**Os05g0458100, peptidylprolyl isomerase, Oryza sativa**

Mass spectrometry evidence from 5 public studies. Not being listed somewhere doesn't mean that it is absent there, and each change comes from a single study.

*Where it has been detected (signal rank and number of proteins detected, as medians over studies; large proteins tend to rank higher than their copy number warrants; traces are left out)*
- shoot — rank 1800 of 4300 (1 study)
- shoot (Oryza sativa with Rhizoctonia solani) — rank 1800 of 4300 (1 study)
- leaf — rank 3100 of 7500 (3 studies, 2700 to 6800)
- seedling — rank 2800 of 4200 (1 study)